== Proteins co-purifying with Flag-tagged YTHDC1 from human HEK293T cells (rows 1–269 of 808) ==

Human HEK293T cells were transfected with Flag-tagged YTHDC1 or an empty vector, and proteins were captured from the cell extracts on anti-Flag beads. YTHDC1 is a nuclear reader of N6-methyladenosine (m6A) on RNA, known for roles in pre-mRNA splicing and mRNA export. The study proposes that it also acts as an ATP-independent chaperone through a highly acidic aspartate/glutamate-rich segment. The empty-vector pull-down serves as the background control for proteins that bind the beads nonspecifically.

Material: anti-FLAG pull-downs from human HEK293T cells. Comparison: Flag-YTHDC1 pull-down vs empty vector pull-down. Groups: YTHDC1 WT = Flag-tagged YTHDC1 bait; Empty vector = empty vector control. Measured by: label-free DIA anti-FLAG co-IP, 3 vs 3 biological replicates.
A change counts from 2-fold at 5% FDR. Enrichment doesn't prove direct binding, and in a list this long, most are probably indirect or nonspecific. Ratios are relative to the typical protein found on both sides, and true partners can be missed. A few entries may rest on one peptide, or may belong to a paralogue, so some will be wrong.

Of 4360 proteins tested, 808 were enriched.

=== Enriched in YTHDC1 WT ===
gene	accession	description	fold_change	replicates_agreeing
YTHDC1	Q96MU7	YTH domain-containing protein 1	190-fold	3/3
PYM1	Q9BRP8	Partner of Y14 and mago	19-fold	3/3
RBBP6	Q7Z6E9	E3 ubiquitin-protein ligase RBBP6	14-fold	3/3
XRCC5	P13010	X-ray repair cross-complementing protein 5	13-fold	3/3
THOC1	Q96FV9	THO complex subunit 1	11-fold	3/3
SYNCRIP	O60506	Heterogeneous nuclear ribonucleoprotein Q	11-fold	3/3
HNRNPR	O43390	Heterogeneous nuclear ribonucleoprotein R	11-fold	3/3
MRPL13	Q9BYD1	Large ribosomal subunit protein uL13m	11-fold	3/3
RPS3	P23396	Small ribosomal subunit protein uS3	10-fold	3/3
RTCA	O00442	RNA 3'-terminal phosphate cyclase	10-fold	3/3
SSB	P05455	Lupus La protein	9.7-fold	3/3
THOC5	Q13769	THO complex subunit 5	9.7-fold	3/3
MRPL9	Q9BYD2	Large ribosomal subunit protein bL9m	9.3-fold	3/3
XRCC6	P12956	X-ray repair cross-complementing protein 6	9.2-fold	3/3
MRPL53	Q96EL3	Large ribosomal subunit protein mL53	9.2-fold	3/3
THOC7	Q6I9Y2	THO complex subunit 7	9-fold	3/3
MRPL20	Q9BYC9	Large ribosomal subunit protein bL20m	9-fold	3/3
GBE1	Q04446	1,4-alpha-glucan-branching enzyme	9-fold	3/3
HNRNPUL2	Q1KMD3	Heterogeneous nuclear ribonucleoprotein U-like protein 2	8.8-fold	3/3
DDX21	Q9NR30	Nucleolar RNA helicase 2	8.8-fold	3/3
THOC6	Q86W42	THO complex subunit 6	8.8-fold	3/3
MRPL37	Q9BZE1	Large ribosomal subunit protein mL37	8.7-fold	3/3
MRPL18	Q9H0U6	Large ribosomal subunit protein uL18m	8.3-fold	3/3
RPS9	P46781	Small ribosomal subunit protein uS4	8.3-fold	3/3
RPS19	P39019	Small ribosomal subunit protein eS19	8.3-fold	3/3
MRPL27	Q9P0M9	Large ribosomal subunit protein bL27m	8.1-fold	3/3
SLBP	Q14493	Histone RNA hairpin-binding protein	8-fold	3/3
MRPS24	Q96EL2	Small ribosomal subunit protein uS3m	7.9-fold	3/3
LIN9	Q5TKA1	Protein lin-9 homolog	7.9-fold	2/2
RPS3A	P61247	Small ribosomal subunit protein eS1	7.8-fold	3/3
MRPS21	P82921	Small ribosomal subunit protein bS21m	7.7-fold	3/3
CSNK2A1	P68400	Casein kinase II subunit alpha	7.6-fold	3/3
DHX36	Q9H2U1	ATP-dependent DNA/RNA helicase DHX36	7.5-fold	3/3
HNRNPA0	Q13151	Heterogeneous nuclear ribonucleoprotein A0	7.5-fold	3/3
HNRNPAB	Q99729	Heterogeneous nuclear ribonucleoprotein A/B	7.4-fold	3/3
MRPS18A	Q9NVS2	Large ribosomal subunit protein mL66	7.3-fold	3/3
MRPL23	Q16540	Large ribosomal subunit protein uL23m	7.3-fold	3/3
RPS15	P62841	Small ribosomal subunit protein uS19	7.2-fold	3/3
MRPS15	P82914	Small ribosomal subunit protein uS15m	7.1-fold	3/3
H1-10	Q92522	Histone H1.10	7.1-fold	3/3
MRPL38	Q96DV4	Large ribosomal subunit protein mL38	7-fold	3/3
MRPL19	P49406	Large ribosomal subunit protein bL19m	7-fold	3/3
DHX57	Q6P158	Putative ATP-dependent RNA helicase DHX57	7-fold	3/3
RPS16	P62249	Small ribosomal subunit protein uS9	6.9-fold	3/3
RPL37	P61927	Large ribosomal subunit protein eL37	6.9-fold	3/3
FARS2	O95363	Phenylalanine--tRNA ligase, mitochondrial	6.8-fold	3/3
RNF10	Q8N5U6	E3 ubiquitin-protein ligase RNF10	6.7-fold	3/3
MRPL55	Q7Z7F7	Large ribosomal subunit protein mL55	6.7-fold	3/3
MRPS2	Q9Y399	Small ribosomal subunit protein uS2m	6.7-fold	3/3
MRPS16	Q9Y3D3	Small ribosomal subunit protein bS16m	6.6-fold	3/3
YBX1	P67809	Y-box-binding protein 1	6.6-fold	3/3
RPS20	P60866	Small ribosomal subunit protein uS10	6.6-fold	3/3
PINX1	Q96BK5	PIN2/TERF1-interacting telomerase inhibitor 1	6.5-fold	3/3
CMSS1	Q9BQ75	Protein CMSS1	6.5-fold	3/3
SARS2	Q9NP81	Serine--tRNA ligase, mitochondrial	6.5-fold	3/3
MRPL48	Q96GC5	Large ribosomal subunit protein mL48	6.5-fold	3/3
MRPL32	Q9BYC8	Large ribosomal subunit protein bL32m	6.5-fold	3/3
DDX50	Q9BQ39	ATP-dependent RNA helicase DDX50	6.4-fold	3/3
RPS28	P62857	Small ribosomal subunit protein eS28	6.4-fold	3/3
KRR1	Q13601	KRR1 small subunit processome component homolog	6.3-fold	3/3
H2AC21	Q8IUE6	Histone H2A type 2-B	6.3-fold	3/3
MRPL2	Q5T653	Large ribosomal subunit protein uL2m	6.2-fold	3/3
RPS5	P46782	Small ribosomal subunit protein uS7	6.2-fold	3/3
STRBP	Q96SI9	Spermatid perinuclear RNA-binding protein	6.2-fold	3/3
MRPL43	Q8N983	Large ribosomal subunit protein mL43	6.1-fold	3/3
SRBD1	Q8N5C6	S1 RNA-binding domain-containing protein 1	6.1-fold	3/3
NKTR	P30414	NK-tumor recognition protein	6.1-fold	3/3
LARP7	Q4G0J3	La-related protein 7	6.1-fold	3/3
RBM15B	Q8NDT2	Putative RNA-binding protein 15B	6.1-fold	3/3
MRPL24	Q96A35	Large ribosomal subunit protein uL24m	6-fold	3/3
MRPL12	P52815	Large ribosomal subunit protein bL12m	6-fold	3/3
ZCCHC4	Q9H5U6	rRNA N(6)-adenosine-methyltransferase ZCCHC4	6-fold	3/3
MRPL49	Q13405	Large ribosomal subunit protein mL49	6-fold	3/3
DHX9	Q08211	ATP-dependent RNA helicase A	6-fold	3/3
EIF2A	Q9BY44	Eukaryotic translation initiation factor 2A	6-fold	3/3
DAP3	P51398	Small ribosomal subunit protein mS29	5.9-fold	3/3
LARP6	Q9BRS8	La-related protein 6	5.9-fold	3/3
MRPS33	Q9Y291	Small ribosomal subunit protein mS33	5.9-fold	3/3
TENT2	Q6PIY7	Poly(A) RNA polymerase GLD2	5.9-fold	3/3
HNRNPA1	P09651	Heterogeneous nuclear ribonucleoprotein A1	5.9-fold	3/3
SRP9	P49458	Signal recognition particle 9 kDa protein	5.9-fold	3/3
THOC2	Q8NI27	THO complex subunit 2	5.9-fold	3/3
MRPL46	Q9H2W6	Large ribosomal subunit protein mL46	5.8-fold	3/3
HP1BP3	Q5SSJ5	Heterochromatin protein 1-binding protein 3	5.8-fold	3/3
MRPL44	Q9H9J2	Large ribosomal subunit protein mL44	5.8-fold	3/3
MRPL4	Q9BYD3	Large ribosomal subunit protein uL4m	5.8-fold	3/3
ILF2	Q12905	Interleukin enhancer-binding factor 2	5.7-fold	3/3
CSNK2B	P67870	Casein kinase II subunit beta	5.7-fold	3/3
RPL31	P62899	Large ribosomal subunit protein eL31	5.7-fold	3/3
IBTK	Q9P2D0	Inhibitor of Bruton tyrosine kinase	5.6-fold	3/3
ZNF555	Q8NEP9	Zinc finger protein 555	5.6-fold	3/3
PDPK1/PDPK2P	O15530	3-phosphoinositide-dependent protein kinase 1	5.5-fold	2/2
SRSF10	O75494	Serine/arginine-rich splicing factor 10	5.5-fold	3/3
ZFR	Q96KR1	Zinc finger RNA-binding protein	5.5-fold	3/3
MRPS10	P82664	Small ribosomal subunit protein uS10m	5.5-fold	3/3
RPL19	P84098	Large ribosomal subunit protein eL19	5.5-fold	3/3
APOBEC3B	Q9UH17	DNA dC->dU-editing enzyme APOBEC-3B	5.5-fold	3/3
YBX3	P16989	Y-box-binding protein 3	5.4-fold	3/3
SRSF8	Q9BRL6	Serine/arginine-rich splicing factor 8	5.4-fold	3/3
MRPS9	P82933	Small ribosomal subunit protein uS9m	5.3-fold	3/3
MRPS7	Q9Y2R9	Small ribosomal subunit protein uS7m	5.3-fold	3/3
TSR1	Q2NL82	Pre-rRNA-processing protein TSR1 homolog	5.3-fold	3/3
HNRNPF	P52597	Heterogeneous nuclear ribonucleoprotein F	5.3-fold	3/3
ZNF771	Q7L3S4	Zinc finger protein 771	5.2-fold	3/3
CSDE1	O75534	Cold shock domain-containing protein E1	5.1-fold	3/3
CSNK2A2	P19784	Casein kinase II subunit alpha'	5.1-fold	3/3
RPS12	P25398	Small ribosomal subunit protein eS12	5.1-fold	3/3
PUSL1	Q8N0Z8	tRNA pseudouridine synthase-like 1	5.1-fold	3/3
MRPS6	P82932	Small ribosomal subunit protein bS6m	5.1-fold	3/3
MRPL16	Q9NX20	Large ribosomal subunit protein uL16m	5.1-fold	3/3
SRPK1	Q96SB4	SRSF protein kinase 1	5-fold	3/3
WDR74	Q6RFH5	WD repeat-containing protein 74	5-fold	3/3
USP10	Q14694	Ubiquitin carboxyl-terminal hydrolase 10	5-fold	3/3
SRP14	P37108	Signal recognition particle 14 kDa protein	5-fold	3/3
MRPL15	Q9P015	Large ribosomal subunit protein uL15m	5-fold	3/3
HNRNPA2B1	P22626	Heterogeneous nuclear ribonucleoproteins A2/B1	5-fold	3/3
ZNFX1	Q9P2E3	NFX1-type zinc finger-containing protein 1	5-fold	3/3
CCDC106	Q9BWC9	Coiled-coil domain-containing protein 106	5-fold	3/3
NSUN5	Q96P11	28S rRNA (cytosine-C(5))-methyltransferase	5-fold	3/3
DIMT1	Q9UNQ2	Dimethyladenosine transferase	5-fold	3/3
APOBEC3C	Q9NRW3	DNA dC->dU-editing enzyme APOBEC-3C	5-fold	3/3
ZNF768	Q9H5H4	Zinc finger protein 768	4.9-fold	3/3
EZH2	Q15910	Histone-lysine N-methyltransferase EZH2	4.9-fold	3/3
MRPS22	P82650	Small ribosomal subunit protein mS22	4.9-fold	3/3
LIN28B	Q6ZN17	Protein lin-28 homolog B	4.9-fold	3/3
ILF3	Q12906	Interleukin enhancer-binding factor 3	4.9-fold	3/3
MRPS23	Q9Y3D9	Small ribosomal subunit protein mS23	4.9-fold	3/3
MRPL40	Q9NQ50	Large ribosomal subunit protein mL40	4.9-fold	3/3
MRPS28	Q9Y2Q9	Small ribosomal subunit protein bS1m	4.8-fold	3/3
KRI1	Q8N9T8	Protein KRI1 homolog	4.8-fold	3/3
MRPL45	Q9BRJ2	Large ribosomal subunit protein mL45	4.8-fold	3/3
REPIN1	Q9BWE0	DNA-binding protein REPIN1	4.8-fold	3/3
MRM1	Q6IN84	rRNA methyltransferase 1, mitochondrial	4.7-fold	3/3
HNRNPA3	P51991	Heterogeneous nuclear ribonucleoprotein A3	4.7-fold	3/3
SRSF3	P84103	Serine/arginine-rich splicing factor 3	4.7-fold	3/3
HNRNPD	Q14103	Heterogeneous nuclear ribonucleoprotein D0	4.6-fold	3/3
MRPS27	Q92552	Small ribosomal subunit protein mS27	4.6-fold	3/3
MRPS11	P82912	Small ribosomal subunit protein uS11m	4.6-fold	3/3
UTP23	Q9BRU9	rRNA-processing protein UTP23 homolog	4.6-fold	3/3
GTPBP1	O00178	GTP-binding protein 1	4.6-fold	3/3
H2AC4/H2AC25/H2AC6	P04908	Histone H2A type 1-B/E	4.6-fold	3/3
SHOC2	Q9UQ13	Leucine-rich repeat protein SHOC-2	4.6-fold	3/3
C3orf20	Q8ND61	Uncharacterized protein C3orf20	4.6-fold	3/3
SRSF9	Q13242	Serine/arginine-rich splicing factor 9	4.6-fold	3/3
PTCD3	Q96EY7	Small ribosomal subunit protein mS39	4.6-fold	3/3
MRPS35	P82673	Small ribosomal subunit protein mS35	4.6-fold	3/3
BYSL	Q13895	Bystin	4.5-fold	3/3
METTL16	Q86W50	RNA N(6)-adenosine-methyltransferase METTL16	4.5-fold	3/3
MRTO4	Q9UKD2	mRNA turnover protein 4 homolog	4.5-fold	3/3
ZKSCAN8	Q15776	Zinc finger protein with KRAB and SCAN domains 8	4.4-fold	3/3
RSL1D1	O76021	Ribosomal L1 domain-containing protein 1	4.4-fold	3/3
RPS15A	P62244	Small ribosomal subunit protein uS8	4.4-fold	3/3
RPL26	P61254	Large ribosomal subunit protein uL24	4.4-fold	3/3
DKC1	O60832	H/ACA ribonucleoprotein complex subunit DKC1	4.3-fold	3/3
BCORL1	Q5H9F3	BCL-6 corepressor-like protein 1	4.3-fold	3/3
SRPK2	P78362	SRSF protein kinase 2	4.3-fold	3/3
POLRMT	O00411	DNA-directed RNA polymerase, mitochondrial	4.3-fold	3/3
ZCCHC24	Q8N2G6	Zinc finger CCHC domain-containing protein 24	4.3-fold	3/3
FAM120A	Q9NZB2	Constitutive coactivator of PPAR-gamma-like protein 1	4.3-fold	3/3
RPS18	P62269	Small ribosomal subunit protein uS13	4.3-fold	3/3
RPS26	P62854	Small ribosomal subunit protein eS26	4.3-fold	3/3
PURA	Q00577	Transcriptional activator protein Pur-alpha	4.3-fold	3/3
DDX3X	O00571	ATP-dependent RNA helicase DDX3X	4.3-fold	3/3
MRPS5	P82675	Small ribosomal subunit protein uS5m	4.3-fold	3/3
HNRNPU	Q00839	Heterogeneous nuclear ribonucleoprotein U	4.2-fold	3/3
CAPRIN1	Q14444	Caprin-1	4.2-fold	3/3
WDR76	Q9H967	WD repeat-containing protein 76	4.2-fold	3/3
TEFM	Q96QE5	Transcription elongation factor, mitochondrial	4.2-fold	3/3
RPP25L	Q8N5L8	Ribonuclease P protein subunit p25-like protein	4.2-fold	3/3
SRSF7	Q16629	Serine/arginine-rich splicing factor 7	4.2-fold	3/3
RPS13	P62277	Small ribosomal subunit protein uS15	4.2-fold	3/3
EMG1	Q92979	Ribosomal RNA small subunit methyltransferase NEP1	4.2-fold	3/3
RPSA	P08865	Small ribosomal subunit protein uS2	4.2-fold	3/3
SRRM1	Q8IYB3	Serine/arginine repetitive matrix protein 1	4.2-fold	3/3
MTERF1	Q99551	Transcription termination factor 1, mitochondrial	4.2-fold	3/3
RPS11	P62280	Small ribosomal subunit protein uS17	4.2-fold	3/3
ZNF22	P17026	Zinc finger protein 22	4.1-fold	3/3
IGF2BP2	Q9Y6M1	Insulin-like growth factor 2 mRNA-binding protein 2	4.1-fold	3/3
MRPS25	P82663	Small ribosomal subunit protein mS25	4.1-fold	3/3
MRPS31	Q92665	Small ribosomal subunit protein mS31	4.1-fold	3/3
ARRDC1	Q8N5I2	Arrestin domain-containing protein 1	4.1-fold	3/3
RPS2	P15880	Small ribosomal subunit protein uS5	4.1-fold	3/3
MRPL22	Q9NWU5	Large ribosomal subunit protein uL22m	4-fold	3/3
ZCCHC8	Q6NZY4	Zinc finger CCHC domain-containing protein 8	4-fold	3/3
ZCRB1	Q8TBF4	Zinc finger CCHC-type and RNA-binding motif-containing protein 1	4-fold	3/3
DDX47	Q9H0S4	Probable ATP-dependent RNA helicase DDX47	4-fold	3/3
MRPL21	Q7Z2W9	Large ribosomal subunit protein bL21m	4-fold	3/3
DDX18	Q9NVP1	ATP-dependent RNA helicase DDX18	4-fold	3/3
NOP58	Q9Y2X3	Nucleolar protein 58	4-fold	3/3
MRPS18B	Q9Y676	Small ribosomal subunit protein mS40	4-fold	3/3
MRPL41	Q8IXM3	Large ribosomal subunit protein mL41	3.9-fold	3/3
H2AX	P16104	Histone H2AX	3.9-fold	3/3
RPP30	P78346	Ribonuclease P protein subunit p30	3.9-fold	3/3
EML3	Q32P44	Echinoderm microtubule-associated protein-like 3	3.9-fold	3/3
DDX24	Q9GZR7	ATP-dependent RNA helicase DDX24	3.9-fold	3/3
RPS6	P62753	Small ribosomal subunit protein eS6	3.9-fold	3/3
CENPU	Q71F23	Centromere protein U	3.9-fold	3/3
NOP56	O00567	Nucleolar protein 56	3.9-fold	3/3
CCDC86	Q9H6F5	Coiled-coil domain-containing protein 86	3.9-fold	3/3
ERI1	Q8IV48	3'-5' exoribonuclease 1	3.9-fold	3/3
RRP12	Q5JTH9	RRP12-like protein	3.9-fold	3/3
RPS4X	P62701	Small ribosomal subunit protein eS4, X isoform	3.9-fold	3/3
RPS14	P62263	Small ribosomal subunit protein uS11	3.9-fold	3/3
MRPS14	O60783	Small ribosomal subunit protein uS14m	3.9-fold	3/3
DDX54	Q8TDD1	ATP-dependent RNA helicase DDX54	3.8-fold	3/3
ZNHIT6	Q9NWK9	Box C/D snoRNA protein 1	3.8-fold	3/3
FTSJ3	Q8IY81	pre-rRNA 2'-O-ribose RNA methyltransferase FTSJ3	3.8-fold	3/3
H2AC11/H2AC7/H2AC20/…	P0C0S8	Histone H2A type 1	3.8-fold	3/3
RPL10	P27635	Large ribosomal subunit protein uL16	3.8-fold	3/3
SRSF2	Q01130	Serine/arginine-rich splicing factor 2	3.8-fold	3/3
RBMX	P38159	RNA-binding motif protein, X chromosome	3.8-fold	3/3
NAP1L2	Q9ULW6	Nucleosome assembly protein 1-like 2	3.8-fold	3/3
IGF2BP1	Q9NZI8	Insulin-like growth factor 2 mRNA-binding protein 1	3.8-fold	3/3
NKRF	O15226	NF-kappa-B-repressing factor	3.8-fold	3/3
RCC2	Q9P258	Protein RCC2	3.7-fold	3/3
MTFMT	Q96DP5	Methionyl-tRNA formyltransferase, mitochondrial	3.7-fold	3/3
MRPS34	P82930	Small ribosomal subunit protein mS34	3.7-fold	3/3
RNMT	O43148	mRNA cap guanine-N(7) methyltransferase	3.7-fold	3/3
HELZ2	Q9BYK8	3'-5' exoribonuclease HELZ2	3.7-fold	3/3
ABT1	Q9ULW3	Activator of basal transcription 1	3.7-fold	3/3
H2BC12/H2BC12L/H2BC5/…	O60814	Histone H2B type 1-K	3.7-fold	3/3

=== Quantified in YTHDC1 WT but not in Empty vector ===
gene_name	accession	protein_name	replicates_detected
MTHFSD	Q2M296	Methenyltetrahydrofolate synthase domain-containing protein	3/3
MED26	O95402	Mediator of RNA polymerase II transcription subunit 26	3/3
C2CD2	Q9Y426	C2 domain-containing protein 2	3/3
RABGEF1	Q9UJ41	Rab5 GDP/GTP exchange factor	3/3
ALKBH2	Q6NS38	DNA oxidative demethylase ALKBH2	3/3
OXNAD1	Q96HP4	Oxidoreductase NAD-binding domain-containing protein 1	3/3
SMDT1	Q9H4I9	Essential MCU regulator, mitochondrial	3/3
GLI4	P10075	Zinc finger protein GLI4	3/3
ZNF260	Q3ZCT1	Zinc finger protein 260	3/3
NXT2/NXT1	Q9NPJ8	NTF2-related export protein 2	3/3
MRPL35	Q9NZE8	Large ribosomal subunit protein bL35m	3/3
UBR2	Q8IWV8	E3 ubiquitin-protein ligase UBR2	3/3
TXNL1	O43396	Thioredoxin-like protein 1	3/3
NFIA	Q12857	Nuclear factor 1 A-type	3/3
BICC1	Q9H694	Protein bicaudal C homolog 1	3/3
REEP3	Q6NUK4	Receptor expression-enhancing protein 3	3/3
FABP5	Q01469	Fatty acid-binding protein 5	3/3
ZNF724	A8MTY0	Zinc finger protein 724	3/3
FBXW4	P57775	F-box/WD repeat-containing protein 4	3/3
ZIC2	O95409	Zinc finger protein ZIC 2	3/3
ZNF358	Q9NW07	Zinc finger protein 358	3/3
GRK3	P35626	G protein-coupled receptor kinase 3	3/3
GTF2E1	P29083	General transcription factor IIE subunit 1	3/3
TEDC2	Q7L2K0	Tubulin epsilon and delta complex protein 2	3/3
SPOP	O43791	Speckle-type POZ protein	3/3
KIF3C	O14782	Kinesin-like protein KIF3C	3/3
ZNF483	Q8TF39	Zinc finger protein 483	3/3
ZNF628	Q5EBL2	Zinc finger protein 628	3/3
INO80	Q9ULG1	Chromatin-remodeling ATPase INO80	3/3
LRRC41	Q15345	Leucine-rich repeat-containing protein 41	3/3
NRF1	Q16656	Nuclear respiratory factor 1	3/3
WRAP73	Q9P2S5	WD repeat-containing protein WRAP73	3/3
ZSCAN30	Q86W11	Zinc finger and SCAN domain-containing protein 30	3/3
TRIM46	Q7Z4K8	Tripartite motif-containing protein 46	3/3
C1D	Q13901	Nuclear nucleic acid-binding protein C1D	3/3
PTCD2	Q8WV60	Pentatricopeptide repeat-containing protein 2, mitochondrial	3/3
PRKRIP1	Q9H875	PRKR-interacting protein 1	3/3
INTS3	Q68E01	Integrator complex subunit 3	3/3
CENPP	Q6IPU0	Centromere protein P	3/3
ZNF398	Q8TD17	Zinc finger protein 398	3/3
CCNL2	Q96S94	Cyclin-L2	3/3
CDK8	P49336	Cyclin-dependent kinase 8	3/3
ZNF830	Q96NB3	Zinc finger protein 830	3/3
CENATAC	Q86UT8	Centrosomal AT-AC splicing factor	3/3
ZNF696	Q9H7X3	Zinc finger protein 696	3/3
LAMA5	O15230	Laminin subunit alpha-5	3/3
POLE2	P56282	DNA polymerase epsilon subunit 2	3/3
SIRT7	Q9NRC8	NAD-dependent protein deacetylase sirtuin-7	3/3

Several subunits of the THO complex (THOC1, THOC5, THOC6 and THOC7) and NXT1/NXT2 are enriched with the bait, which fits YTHDC1's known role in handing methylated mRNAs to the TREX export machinery. A few heterogeneous nuclear ribonucleoproteins, cytosolic ribosomal proteins and many mitochondrial ribosomal proteins also rise; RNA-binding proteins can co-purify through shared RNA rather than direct contact, and ribosomal proteins often bind nonspecifically in pull-downs. The bait was overexpressed, so some partners may reflect its elevated level.